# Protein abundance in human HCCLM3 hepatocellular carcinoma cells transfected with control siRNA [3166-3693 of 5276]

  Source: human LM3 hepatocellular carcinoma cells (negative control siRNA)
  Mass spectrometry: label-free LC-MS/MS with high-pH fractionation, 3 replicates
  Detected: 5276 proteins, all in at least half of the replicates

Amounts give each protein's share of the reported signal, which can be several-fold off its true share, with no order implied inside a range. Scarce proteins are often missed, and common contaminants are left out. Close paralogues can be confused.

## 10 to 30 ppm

| symbol | description |
| --- | --- |
| AARSD1 | Alanyl-tRNA editing protein Aarsd1 |
| ABCB10 | ATP-binding cassette sub-family B member 10, mitochondrial |
| ABCC2 | ATP-binding cassette sub-family C member 2 |
| ABCF3 | ATP-binding cassette sub-family F member 3 |
| ABHD11 | sn-1-specific diacylglycerol lipase ABHD11 |
| ABL1 | Tyrosine-protein kinase ABL1 |
| ACAP2 | Arf-GAP with coiled-coil, ANK repeat and PH domain-containing protein 2 |
| ACBD5 | Acyl-CoA-binding domain-containing protein 5 |
| ACBD6 | Acyl-CoA-binding domain-containing protein 6 |
| ACSF3 | Malonate--CoA ligase ACSF3, mitochondrial |
| ADA | Adenosine deaminase |
| ADGRG6 | Adhesion G-protein coupled receptor G6 |
| AIFM2 | Ferroptosis suppressor protein 1 |
| AKAP17A | A-kinase anchor protein 17A |
| ALDH3A1 | Aldehyde dehydrogenase, dimeric NADP-preferring |
| ALDH6A1 | Methylmalonate-semialdehyde/malonate-semialdehyde dehydrogenase [acylating], mitochondrial |
| ALKBH5 | RNA demethylase ALKBH5 |
| ALPI | Intestinal-type alkaline phosphatase |
| AMZ2 | Archaemetzincin-2 |
| ANAPC4 | Anaphase-promoting complex subunit 4 |
| ANKMY2 | Ankyrin repeat and MYND domain-containing protein 2 |
| AP1S1 | AP-1 complex subunit sigma-1A |
| APLP2 | Amyloid beta precursor like protein 2 |
| APOBEC3B | DNA dC->dU-editing enzyme APOBEC-3B |
| ARAP1 | Arf-GAP with Rho-GAP domain, ANK repeat and PH domain-containing protein 1 |
| ARGLU1 | Arginine and glutamate-rich protein 1 |
| ARHGAP18 | Rho GTPase-activating protein 18 |
| ARID1B | AT-rich interactive domain-containing protein 1B |
| ARID4B | AT-rich interactive domain-containing protein 4B |
| ARL2 | ADP-ribosylation factor-like protein 2 |
| ARL8A | ADP-ribosylation factor-like protein 8A |
| ASB6 | Ankyrin repeat and SOCS box protein 6 |
| ASCC1 | Activating signal cointegrator 1 complex subunit 1 |
| ASH2L | Set1/Ash2 histone methyltransferase complex subunit ASH2 |
| ASL | Argininosuccinate lyase |
| ATAD2 | ATPase family AAA domain-containing protein 2 |
| ATG4B | Cysteine protease ATG4B |
| ATR | Serine/threonine-protein kinase ATR |
| BABAM1 | BRISC and BRCA1-A complex member 1 |
| BAG5 | BAG family molecular chaperone regulator 5 |
| BCAP29 | B-cell receptor-associated protein 29 |
| BCKDK | Branched-chain alpha-ketoacid dehydrogenase kinase |
| BCL2L13 | Bcl-2-like protein 13 |
| BPNT2 | Golgi-resident adenosine 3',5'-bisphosphate 3'-phosphatase |
| BPTF | Nucleosome-remodeling factor subunit BPTF |
| BRAP | BRCA1-associated protein |
| BTAF1 | TATA-binding protein-associated factor 172 |
| BUB1 | Mitotic checkpoint serine/threonine-protein kinase BUB1 |
| BUB1B | Mitotic checkpoint serine/threonine-protein kinase BUB1 beta |
| C12orf57 | Protein C10 |
| C2CD5 | C2 domain-containing protein 5 |
| C8orf33 | UPF0488 protein C8orf33 |
| CALCOCO2 | Calcium-binding and coiled-coil domain-containing protein 2 |
| CAMK2D | Calcium/calmodulin-dependent protein kinase type II subunit delta |
| CASK | Peripheral plasma membrane protein CASK |
| CASP4 | Caspase-4 |
| CBX8 | Chromobox protein homolog 8 |
| CC2D1B | Coiled-coil and C2 domain-containing protein 1B |
| CCDC12 | Coiled-coil domain-containing protein 12 |
| CCDC43 | Coiled-coil domain-containing protein 43 |
| CCDC50 | Coiled-coil domain-containing protein 50 |
| CCDC88A | Girdin |
| CCDC97 | Coiled-coil domain-containing protein 97 |
| CCNH | Cyclin-H |
| CD151 | CD151 antigen |
| CD276 | CD276 antigen |
| CD47 | Leukocyte surface antigen CD47 |
| CD99 | CD99 antigen |
| CDC37L1 | Hsp90 co-chaperone Cdc37-like 1 |
| CDC42EP1 | Cdc42 effector protein 1 |
| CDH2 | Cadherin-2 |
| CDKAL1 | Threonylcarbamoyladenosine tRNA methylthiotransferase |
| CDKN1C | Cyclin-dependent kinase inhibitor 1C |
| CDYL | Chromodomain Y-like protein |
| CEPT1 | Choline/ethanolaminephosphotransferase 1 |
| CFAP298 | Cilia- and flagella-associated protein 298 |
| CFDP1 | Craniofacial development protein 1 |
| CGAS | Cyclic GMP-AMP synthase |
| CHAC2 | Glutathione-specific gamma-glutamylcyclotransferase 2 |
| CHAF1A | Chromatin assembly factor 1 subunit A |
| CHD1L | Chromodomain-helicase-DNA-binding protein 1-like |
| CHD3 | Chromodomain-helicase-DNA-binding protein 3 |
| CHMP2A | Charged multivesicular body protein 2a |
| CHMP2B | Charged multivesicular body protein 2b |
| CKS1B | Cyclin-dependent kinases regulatory subunit 1 |
| CLCC1 | Chloride channel CLIC-like protein 1 |
| CLIC3 | Chloride intracellular channel protein 3 |
| CLN6 | Ceroid-lipofuscinosis neuronal protein 6 |
| CMIP | C-Maf-inducing protein |
| CNOT11 | CCR4-NOT transcription complex subunit 11 |
| CNOT2 | CCR4-NOT transcription complex subunit 2 |
| COA3 | Cytochrome c oxidase assembly factor 3 homolog, mitochondrial |
| COA4 | Cytochrome c oxidase assembly factor 4 homolog, mitochondrial |
| COG1 | Conserved oligomeric Golgi complex subunit 1 |
| COG3 | Conserved oligomeric Golgi complex subunit 3 |
| COG6 | Conserved oligomeric Golgi complex subunit 6 |
| COL6A1 | Collagen alpha-1(VI) chain |
| COMMD3 | COMM domain-containing protein 3 |
| COPS7B | COP9 signalosome complex subunit 7b |
| COQ8B | Atypical kinase COQ8B, mitochondrial |
| COQ9 | Ubiquinone biosynthesis protein COQ9, mitochondrial |
| COX17 | Cytochrome c oxidase copper chaperone |
| CPD | Carboxypeptidase D |
| CRAT | Carnitine O-acetyltransferase |
| CREB1 | Cyclic AMP-responsive element-binding protein 1 |
| CSNK1E | Casein kinase I isoform epsilon |
| CTSZ | Cathepsin Z |
| CTTNBP2NL | CTTNBP2 N-terminal-like protein |
| CWC22 | Pre-mRNA-splicing factor CWC22 homolog |
| CWF19L1 | CWF19-like protein 1 |
| CXADR | Coxsackievirus and adenovirus receptor |
| CXCR4 | C-X-C chemokine receptor type 4 |
| CYB5R1 | NADH-cytochrome b5 reductase 1 |
| CYP20A1 | Cytochrome P450 20A1 |
| DAPK3 | Death-associated protein kinase 3 |
| DCAF13 | DDB1- and CUL4-associated factor 13 |
| DCAF8 | DDB1- and CUL4-associated factor 8 |
| DCK | Deoxycytidine kinase |
| DCTN3 | Dynactin subunit 3 |
| DCUN1D1 | DCN1-like protein 1 |
| DDAH2 | Putative hydrolase DDAH2 |
| DDX41 | Probable ATP-dependent RNA helicase DDX41 |
| DDX50 | ATP-dependent RNA helicase DDX50 |
| DDX60 | Probable ATP-dependent RNA helicase DDX60 |
| DECR2 | Peroxisomal 2,4-dienoyl-CoA reductase [(3E)-enoyl-CoA-producing] |
| DEGS1 | Sphingolipid delta(4)-desaturase DES1 |
| DHX33 | ATP-dependent RNA helicase DHX33 |
| DNAAF10 | Dynein axonemal assembly factor 10 |
| DNAJB12 | DnaJ homolog subfamily B member 12 |
| DNAJB6 | DnaJ homolog subfamily B member 6 |
| DNAJC17 | DnaJ homolog subfamily C member 17 |
| DOHH | Deoxyhypusine hydroxylase |
| DPH7 | Diphthine methyltransferase |
| DPP9 | Dipeptidyl peptidase 9 |
| DPY30 | Protein dpy-30 homolog |
| DUSP23 | Dual specificity protein phosphatase 23 |
| DYNLT1 | Dynein light chain Tctex-type 1 |
| ECD | Protein ecdysoneless homolog |
| EHBP1 | EH domain-binding protein 1 |
| ELOVL1 | Very long chain fatty acid elongase 1 |
| EMC2 | ER membrane protein complex subunit 2 |
| EMC3 | ER membrane protein complex subunit 3 |
| ENG | Endoglin |
| ENY2 | Transcription and mRNA export factor ENY2 |
| ERCC2 | General transcription and DNA repair factor IIH helicase subunit XPD |
| ERCC5 | DNA excision repair protein ERCC-5 |
| ERCC6 | DNA excision repair protein ERCC-6 |
| ERF | ETS domain-containing transcription factor ERF |
| ERI1 | 3'-5' exoribonuclease 1 |
| ESF1 | ESF1 homolog |
| EVPL | Envoplakin |
| EXOSC6 | Exosome complex component MTR3 |
| FAM114A2 | Protein FAM114A2 |
| FANCD2 | Fanconi anemia group D2 protein |
| FAR1 | Fatty acyl-CoA reductase 1 |
| FASTKD5 | FAST kinase domain-containing protein 5, mitochondrial |
| FBLIM1 | Filamin-binding LIM protein 1 |
| FBLN1 | Fibulin-1 |
| FCHO2 | F-BAR domain only protein 2 |
| FDX1 | Adrenodoxin, mitochondrial |
| FERMT1 | Fermitin family homolog 1 |
| FLVCR1 | Choline/ethanolamine transporter FLVCR1 |
| FOCAD | Focadhesin |
| FRYL | Protein furry homolog-like |
| FTSJ1 | tRNA (cytidine(32)/guanosine(34)-2'-O)-methyltransferase |
| GALK2 | N-acetylgalactosamine kinase |
| GCHFR | GTP cyclohydrolase 1 feedback regulatory protein |
| GIGYF1 | GRB10-interacting GYF protein 1 |
| GK/GK3 | Glycerol kinase |
| GLT8D1 | Glycosyltransferase 8 domain-containing protein 1 |
| GMPPB | Mannose-1-phosphate guanylyltransferase catalytic subunit beta |
| GNAQ | Guanine nucleotide-binding protein G(q) subunit alpha |
| GNB4 | Guanine nucleotide-binding protein subunit beta-4 |
| GOLGA5 | Golgin subfamily A member 5 |
| GOLM1 | Golgi membrane protein 1 |
| GON7 | EKC/KEOPS complex subunit GON7 |
| GORAB | RAB6-interacting golgin |
| GTPBP10 | GTP-binding protein 10 |
| H6PD | GDH/6PGL endoplasmic bifunctional protein |
| HAUS5 | HAUS augmin-like complex subunit 5 |
| HDDC2 | 5'-deoxynucleotidase HDDC2 |
| HEATR5A | HEAT repeat-containing protein 5A |
| HEXA | Beta-hexosaminidase subunit alpha |
| HIBCH | 3-hydroxyisobutyryl-CoA hydrolase, mitochondrial |
| HIRIP3 | HIRA-interacting protein 3 |
| HKDC1 | Hexokinase HKDC1 |
| HLA-B | HLA class I histocompatibility antigen, B alpha chain |
| HMG20A | High mobility group protein 20A |
| HPS3 | BLOC-2 complex member HPS3 |
| HS2ST1 | Heparan sulfate 2-O-sulfotransferase 1 |
| IAH1 | Isoamyl acetate-hydrolyzing esterase 1 homolog |
| IGFBP7 | Insulin-like growth factor-binding protein 7 |
| IMP4 | U3 small nucleolar ribonucleoprotein protein IMP4 |
| INTS10 | Integrator complex subunit 10 |
| INTS7 | Integrator complex subunit 7 |
| IQGAP2 | Ras GTPase-activating-like protein IQGAP2 |
| IRAK1 | Interleukin-1 receptor-associated kinase 1 |
| ISCU | Iron-sulfur cluster assembly enzyme ISCU |
| ISY1 | Pre-mRNA-splicing factor ISY1 homolog |
| ITCH | E3 ubiquitin-protein ligase Itchy homolog |
| KANK1 | KN motif and ankyrin repeat domain-containing protein 1 |
| KCNK1 | Potassium channel subfamily K member 1 |
| KCTD12 | BTB/POZ domain-containing protein KCTD12 |
| KIAA1143 | Uncharacterized protein KIAA1143 |
| KIF13A | Kinesin-like protein KIF13A |
| KIF1C | Kinesin-like protein KIF1C |
| KIF2C | Kinesin-like protein KIF2C |
| KTI12 | Protein KTI12 homolog |
| LACTB | Serine beta-lactamase-like protein LACTB, mitochondrial |
| LCMT1 | Leucine carboxyl methyltransferase 1 |
| LEMD2 | LEM domain-containing protein 2 |
| LIG3 | DNA ligase 3 |
| LONP2 | Lon protease homolog 2, peroxisomal |
| LPCAT3 | Lysophospholipid acyltransferase 5 |
| LPGAT1 | Acyl-CoA:lysophosphatidylglycerol acyltransferase 1 |
| LSG1 | Large subunit GTPase 1 homolog |
| LSM12 | Protein LSM12 |
| LSR | Lipolysis-stimulated lipoprotein receptor |
| LXN | Latexin |
| LY6K | Lymphocyte antigen 6K |
| LYPLAL1 | Lysophospholipase-like protein 1 |
| LZTFL1 | Leucine zipper transcription factor-like protein 1 |
| MAK16 | Protein MAK16 homolog |
| MAN1A2 | Mannosyl-oligosaccharide 1,2-alpha-mannosidase IB |
| MAP2K7 | Dual specificity mitogen-activated protein kinase kinase 7 |
| MAP4K4 | Mitogen-activated protein kinase kinase kinase kinase 4 |
| MAP7D1 | MAP7 domain-containing protein 1 |
| MAPKAPK3 | MAP kinase-activated protein kinase 3 |
| MARCHF5 | E3 ubiquitin-protein ligase MARCHF5 |
| MAX | Protein max |
| MBNL1 | Muscleblind-like protein 1 |
| MEAK7 | MTOR-associated protein MEAK7 |
| MECP2 | Methyl-CpG-binding protein 2 |
| MED14 | Mediator of RNA polymerase II transcription subunit 14 |
| MED23 | Mediator of RNA polymerase II transcription subunit 23 |
| MED24 | Mediator of RNA polymerase II transcription subunit 24 |
| MED27 | Mediator of RNA polymerase II transcription subunit 27 |
| MED4 | Mediator of RNA polymerase II transcription subunit 4 |
| MEF2D | Myocyte-specific enhancer factor 2D |
| MET | Hepatocyte growth factor receptor |
| METTL15 | 12S rRNA N(4)-cytidine methyltransferase METTL15 |
| METTL2B | tRNA N(3)-cytidine methyltransferase METTL2B |
| METTL3 | N(6)-adenosine-methyltransferase catalytic subunit METTL3 |
| METTL9 | Protein-L-histidine N-pros-methyltransferase |
| MGLL | Monoglyceride lipase |
| MGME1 | Mitochondrial genome maintenance exonuclease 1 |
| MGMT | Methylated-DNA--protein-cysteine methyltransferase |
| MIA2 | Melanoma inhibitory activity protein 2 |
| MICU2 | Calcium uptake protein 2, mitochondrial |
| MIEN1 | Migration and invasion enhancer 1 |
| MITD1 | MIT domain-containing protein 1 |
| MLST8 | Target of rapamycin complex subunit LST8 |
| MLYCD | Malonyl-CoA decarboxylase, mitochondrial |
| MNAT1 | CDK-activating kinase assembly factor MAT1 |
| MPZL1 | Myelin protein zero-like protein 1 |
| MRPL15 | Large ribosomal subunit protein uL15m |
| MRPL18 | Large ribosomal subunit protein uL18m |
| MRPL20 | Large ribosomal subunit protein bL20m |
| MRPL21 | Large ribosomal subunit protein bL21m |
| MRPL22 | Large ribosomal subunit protein uL22m |
| MRPL30 | Large ribosomal subunit protein uL30m |
| MRPL47 | Large ribosomal subunit protein uL29m |
| MRPS2 | Small ribosomal subunit protein uS2m |
| MRPS25 | Small ribosomal subunit protein mS25 |
| MRPS30 | Large ribosomal subunit protein mL65 |
| MRPS31 | Small ribosomal subunit protein mS31 |
| MTA1 | Metastasis-associated protein MTA1 |
| MTCH1 | Mitochondrial carrier homolog 1 |
| MTIF2 | Translation initiation factor IF-2, mitochondrial |
| MTPAP | Poly(A) RNA polymerase, mitochondrial |
| MYCBP2 | E3 ubiquitin-protein ligase MYCBP2 |
| MYL1/MYL3 | Myosin light chain 1/3, skeletal muscle isoform |
| MYO18A | Unconventional myosin-XVIIIa |
| MYO1B | Unconventional myosin-Ib |
| MYO6 | Unconventional myosin-VI |
| NAA35 | N-alpha-acetyltransferase 35, NatC auxiliary subunit |
| NACC1 | Nucleus accumbens-associated protein 1 |
| NADK | NAD kinase |
| NAPG | Gamma-soluble NSF attachment protein |
| NARS2 | Asparaginyl-tRNA synthetase |
| NBN | Nibrin |
| NCK1 | SH2/SH3 adapter protein NCK1 |
| NCKIPSD | NCK-interacting protein with SH3 domain |
| NDUFA11 | NADH dehydrogenase [ubiquinone] 1 alpha subcomplex subunit 11 |
| NECAP2 | Adaptin ear-binding coat-associated protein 2 |
| NEMF | Ribosome quality control complex subunit NEMF |
| NFIC | Nuclear factor 1 C-type |
| NFKBIA | NF-kappa-B inhibitor alpha |
| NHLRC2 | NHL repeat-containing protein 2 |
| NIPSNAP3A | Protein NipSnap homolog 3A |
| NME3 | Nucleoside diphosphate kinase 3 |
| NME7 | Nucleoside diphosphate kinase homolog 7 |
| NOL7 | U3 small nucleolar RNA-associated protein NOL7 |
| NOP53 | Ribosome biogenesis protein NOP53 |
| NPTX1 | Neuronal pentraxin-1 |
| NR2C2AP | Nuclear receptor 2C2-associated protein |
| NSMCE1 | Non-structural maintenance of chromosomes element 1 homolog |
| NT5DC2 | 5'-nucleotidase domain-containing protein 2 |
| NUB1 | NEDD8 ultimate buster 1 |
| NUDT15 | Nucleotide triphosphate diphosphatase NUDT15 |
| NUDT3 | Diphosphoinositol polyphosphate phosphohydrolase 1 |
| NUDT4/NUDT4B/NUDT10 | Diphosphoinositol polyphosphate phosphohydrolase 2 |
| NUDT9 | ADP-ribose pyrophosphatase, mitochondrial |
| NUMB | Protein numb homolog |
| NUSAP1 | Nucleolar and spindle-associated protein 1 |
| OCIAD1 | OCIA domain-containing protein 1 |
| OCRL | Inositol polyphosphate 5-phosphatase OCRL |
| OFD1 | Centriole and centriolar satellite protein OFD1 |
| OMA1 | Metalloendopeptidase OMA1, mitochondrial |
| ORC5 | Origin recognition complex subunit 5 |
| ORMDL2 | ORM1-like protein 2 |
| OSMR | Oncostatin-M-specific receptor subunit beta |
| OXSM | 3-oxoacyl-[acyl-carrier-protein] synthase, mitochondrial |
| PAK4 | Serine/threonine-protein kinase PAK 4 |
| PANX1 | Pannexin-1 |
| PARVB | Beta-parvin |
| PBRM1 | Protein polybromo-1 |
| PCCB | Propionyl-CoA carboxylase beta chain, mitochondrial |
| PCYT2 | Ethanolamine-phosphate cytidylyltransferase |
| PDE4DIP | Myomegalin |
| PDLIM2 | PDZ and LIM domain protein 2 |
| PEF1 | Peflin |
| PEX14 | Peroxisomal membrane protein PEX14 |
| PFKFB4 | 6-phosphofructo-2-kinase/fructose-2,6-bisphosphatase 4 |
| PHC3 | Polyhomeotic-like protein 3 |
| PHKA2 | Phosphorylase b kinase regulatory subunit alpha, liver isoform |
| PHKG2 | Phosphorylase b kinase gamma catalytic chain, liver/testis isoform |
| PI4KA | Phosphatidylinositol 4-kinase alpha |
| PI4KB | Phosphatidylinositol 4-kinase beta |
| PIEZO1 | Piezo-type mechanosensitive ion channel component 1 |
| PIGK | GPI-anchor transamidase |
| PITPNA | Phosphatidylinositol transfer protein alpha isoform |
| PKN3 | Serine/threonine-protein kinase N3 |
| PLEKHA2 | Pleckstrin homology domain-containing family A member 2 |
| PLEKHA6 | Pleckstrin homology domain-containing family A member 6 |
| PLK1 | Serine/threonine-protein kinase PLK1 |
| PLPP2 | Phospholipid phosphatase 2 |
| PMS2 | Mismatch repair endonuclease PMS2 |
| POLD3 | DNA polymerase delta subunit 3 |
| POLR1B | DNA-directed RNA polymerase I subunit RPA2 |
| POLR1E | DNA-directed RNA polymerase I subunit RPA49 |
| POLR2J/POLR2J3/POLR2J2 | DNA-directed RNA polymerase II subunit RPB11-a |
| POLR3A | DNA-directed RNA polymerase III subunit RPC1 |
| POLR3B | DNA-directed RNA polymerase III subunit RPC2 |
| POLR3D | DNA-directed RNA polymerase III subunit RPC4 |
| POM121C | Nuclear envelope pore membrane protein POM 121C |
| POMP | Proteasome maturation protein |
| PPDPF | Pancreatic progenitor cell differentiation and proliferation factor |
| PPHLN1 | Periphilin-1 |
| PPIL4 | Peptidyl-prolyl cis-trans isomerase-like 4 |
| PPM1A | Protein phosphatase 1A |
| PPOX | Protoporphyrinogen oxidase |
| PPP1R10 | Serine/threonine-protein phosphatase 1 regulatory subunit 10 |
| PPP1R9B | Neurabin-2 |
| PPP4R1 | Serine/threonine-protein phosphatase 4 regulatory subunit 1 |
| PPT1 | Palmitoyl-protein thioesterase 1 |
| PRKAB1 | 5'-AMP-activated protein kinase subunit beta-1 |
| PRKCD | Protein kinase C delta type |
| PRMT7 | Protein arginine N-methyltransferase 7 |
| PRPF38A | Pre-mRNA-splicing factor 38A |
| PRRC2B | Protein PRRC2B |
| PRSS21 | Testisin |
| PRUNE1 | Exopolyphosphatase PRUNE1 |
| PSMG2 | Proteasome assembly chaperone 2 |
| PTPMT1 | Phosphatidylglycerophosphatase and protein-tyrosine phosphatase 1 |
| PUDP | Pseudouridine-5'-phosphatase |
| PUM2 | Pumilio homolog 2 |
| Q6ZSR9 | Uncharacterized protein FLJ45252 |
| QPCTL | Glutaminyl-peptide cyclotransferase-like protein |
| RAB34 | Ras-related protein Rab-34 |
| RAB4A | Ras-related protein Rab-4A |
| RABEPK | Rab9 effector protein with kelch motifs |
| RABGGTB | Geranylgeranyl transferase type-2 subunit beta |
| RAD1 | Cell cycle checkpoint protein RAD1 |
| RANGRF | Ran guanine nucleotide release factor |
| RBBP5 | Retinoblastoma-binding protein 5 |
| RBFOX2/RBFOX1 | RNA binding protein fox-1 homolog 2 |
| RBM33 | RNA-binding protein 33 |
| RBM4B | RNA-binding protein 4B |
| RBM6 | RNA-binding protein 6 |
| RCC1L | RCC1-like G exchanging factor-like protein |
| RETSAT | All-trans-retinol 13,14-reductase |
| RFTN1 | Raftlin |
| RIOK1 | Serine/threonine-protein kinase RIO1 |
| RMDN1 | Regulator of microtubule dynamics protein 1 |
| RNF113A | E3 ubiquitin-protein ligase RNF113A |
| RNF31 | E3 ubiquitin-protein ligase RNF31 |
| ROBO1 | Roundabout homolog 1 |
| RPAP1 | RNA polymerase II-associated protein 1 |
| RPF2 | Ribosome production factor 2 homolog |
| RPP25 | Ribonuclease P protein subunit p25 |
| RPS23 | Small ribosomal subunit protein uS12 |
| RRAS | Ras-related protein R-Ras |
| RRP7A | Ribosomal RNA-processing protein 7 homolog A |
| RSU1 | Ras suppressor protein 1 |
| SAMD11 | Sterile alpha motif domain-containing protein 11 |
| SAMD4B | Protein Smaug homolog 2 |
| SAMD9L | Sterile alpha motif domain-containing protein 9-like |
| SAP30BP | SAP30-binding protein |
| SCML2 | Sex comb on midleg-like protein 2 |
| SDAD1 | Protein SDA1 homolog |
| SDHAF2 | Succinate dehydrogenase assembly factor 2, mitochondrial |
| SETD2 | Histone-lysine N-methyltransferase SETD2 |
| SFSWAP | Splicing factor, suppressor of white-apricot homolog |
| SGPL1 | Sphingosine-1-phosphate lyase 1 |
| SH3GLB1 | Endophilin-B1 |
| SLC16A6 | Monocarboxylate transporter 7 |
| SLC25A20 | Mitochondrial carnitine/acylcarnitine carrier protein |
| SLC27A4 | Long-chain fatty acid transport protein 4 |
| SLC35A2 | UDP-galactose translocator |
| SLC35E1 | Solute carrier family 35 member E1 |
| SLC39A1 | Zinc transporter ZIP1 |
| SLC6A6 | Sodium- and chloride-dependent taurine transporter |
| SLMAP | Sarcolemmal membrane-associated protein |
| SMAD4 | Mothers against decapentaplegic homolog 4 |
| SMARCA2 | SWI/SNF-related matrix-associated actin-dependent regulator of chromatin subfamily A member 2 |
| SMARCD1 | SWI/SNF-related matrix-associated actin-dependent regulator of chromatin subfamily D member 1 |
| SMG1 | Serine/threonine-protein kinase SMG1 |
| SMYD5 | Protein-lysine N-trimethyltransferase SMYD5 |
| SNUPN | Snurportin-1 |
| SNX33 | Sorting nexin-33 |
| SNX4 | Sorting nexin-4 |
| SORBS2 | Sorbin and SH3 domain-containing protein 2 |
| SP100 | Nuclear autoantigen Sp-100 |
| SPATS2L | SPATS2-like protein |
| SPDL1 | Protein Spindly |
| SRBD1 | S1 RNA-binding domain-containing protein 1 |
| SRFBP1 | Serum response factor-binding protein 1 |
| SRGAP1 | SLIT-ROBO Rho GTPase-activating protein 1 |
| SRSF4 | Serine/arginine-rich splicing factor 4 |
| SRXN1 | Sulfiredoxin-1 |
| STAT2 | Signal transducer and activator of transcription 2 |
| STAU1 | Double-stranded RNA-binding protein Staufen homolog 1 |
| STK38L | Serine/threonine-protein kinase 38-like |
| STRN3 | Striatin-3 |
| STX10 | Syntaxin-10 |
| STX6 | Syntaxin-6 |
| STX8 | Syntaxin-8 |
| SURF2 | Surfeit locus protein 2 |
| SURF6 | Surfeit locus protein 6 |
| SUZ12 | Polycomb protein SUZ12 |
| SYNGR2 | Synaptogyrin-2 |
| TAMM41 | Phosphatidate cytidylyltransferase, mitochondrial |
| TANC1 | Protein TANC1 |
| TARS2 | Threonine--tRNA ligase, mitochondrial |
| TATDN1 | Deoxyribonuclease TATDN1 |
| TAX1BP1 | Tax1-binding protein 1 |
| TBC1D10B | TBC1 domain family member 10B |
| TBC1D13 | TBC1 domain family member 13 |
| TBC1D4 | TBC1 domain family member 4 |
| TELO2 | Telomere length regulation protein TEL2 homolog |
| TGFBR1 | TGF-beta receptor type-1 |
| TGOLN2 | Trans-Golgi network integral membrane protein 2 |
| TIMELESS | Protein timeless homolog |
| TIMM8B | Mitochondrial import inner membrane translocase subunit Tim8 B |
| TIMMDC1 | Complex I assembly factor TIMMDC1, mitochondrial |
| TJP2 | Tight junction protein 2 |
| TM9SF1 | Transmembrane 9 superfamily member 1 |
| TMA16 | Translation machinery-associated protein 16 |
| TMED3 | Transmembrane emp24 domain-containing protein 3 |
| TMEM201 | Transmembrane protein 201 |
| TMEM258 | Dolichyl-diphosphooligosaccharide--protein glycosyltransferase subunit TMEM258 |
| TNFAIP2 | Tumor necrosis factor alpha-induced protein 2 |
| TNFAIP3 | Tumor necrosis factor alpha-induced protein 3 |
| TOP3B | DNA topoisomerase 3-beta-1 |
| TOPBP1 | DNA topoisomerase 2-binding protein 1 |
| TOX4 | TOX high mobility group box family member 4 |
| TP53I3 | Quinone oxidoreductase PIG3 |
| TPD52L1 | Tumor protein D53 |
| TPP1 | Tripeptidyl-peptidase 1 |
| TRIM26 | Tripartite motif-containing protein 26 |
| TRIM27 | Zinc finger protein RFP |
| TRIM65 | E3 ubiquitin-protein ligase TRIM65 |
| TRIOBP | TRIO and F-actin-binding protein |
| TRIP4 | Activating signal cointegrator 1 |
| TRIR | Telomerase RNA component interacting RNase |
| TRMT6 | tRNA (adenine(58)-N(1))-methyltransferase non-catalytic subunit TRM6 |
| TRMT61A | tRNA (adenine(58)-N(1))-methyltransferase catalytic subunit TRMT61A |
| TSC2 | Tuberin |
| TSC22D2 | TSC22 domain family protein 2 |
| TSC22D4 | TSC22 domain family protein 4 |
| TSEN15 | tRNA-splicing endonuclease subunit Sen15 |
| TSPAN6 | Tetraspanin-6 |
| TSR3 | 18S rRNA aminocarboxypropyltransferase |
| TTC13 | Tetratricopeptide repeat protein 13 |
| TTC4 | Tetratricopeptide repeat protein 4 |
| TUT7 | Terminal uridylyltransferase 7 |
| TXNDC15 | Thioredoxin domain-containing protein 15 |
| UAP1L1 | UDP-N-acetylhexosamine pyrophosphorylase-like protein 1 |
| UBE2G2 | Ubiquitin-conjugating enzyme E2 G2 |
| UBE2H | Ubiquitin-conjugating enzyme E2 H |
| UBE2S | Ubiquitin-conjugating enzyme E2 S |
| UBE3C | Ubiquitin-protein ligase E3C |
| UBL4A | Ubiquitin-like protein 4A |
| UBXN4 | UBX domain-containing protein 4 |
| UEVLD | Ubiquitin-conjugating enzyme E2 variant 3 |
| UFSP2 | Ufm1-specific protease 2 |
| UHRF2 | E3 ubiquitin-protein ligase UHRF2 |
| UPF2 | Regulator of nonsense transcripts 2 |
| UPF3B | Regulator of nonsense transcripts 3B |
| USP28 | Ubiquitin carboxyl-terminal hydrolase 28 |
| USP34 | Ubiquitin carboxyl-terminal hydrolase 34 |
| USP6NL | USP6 N-terminal-like protein |
| UTP25 | U3 small nucleolar RNA-associated protein 25 homolog |
| VAMP7 | Vesicle-associated membrane protein 7 |
| VPS11 | Vacuolar protein sorting-associated protein 11 homolog |
| VPS33A | Vacuolar protein sorting-associated protein 33A |
| WDR11 | WD repeat-containing protein 11 |
| WDR76 | WD repeat-containing protein 76 |
| WLS | Protein wntless homolog |
| WRAP53 | Telomerase Cajal body protein 1 |
| WRNIP1 | ATPase WRNIP1 |
| WTAP | Pre-mRNA-splicing regulator WTAP |
| WWC1 | Protein KIBRA |
| XIAP | E3 ubiquitin-protein ligase XIAP |
| XPO4 | Exportin-4 |
| YIF1B | Protein YIF1B |
| YTHDF1 | YTH domain-containing family protein 1 |
| ZC3H8 | Zinc finger CCCH domain-containing protein 8 |
| ZC3HC1 | Zinc finger C3HC-type protein 1 |
| ZFC3H1 | Zinc finger C3H1 domain-containing protein |
| ZFPL1 | Zinc finger protein-like 1 |
| ZFYVE16 | Zinc finger FYVE domain-containing protein 16 |
| ZMYM4 | Zinc finger MYM-type protein 4 |
| ZNF185 | Zinc finger protein 185 |
| ZNF331 | Zinc finger protein 331 |
| ZNF687 | Zinc finger protein 687 |
| ZNF787 | Zinc finger protein 787 |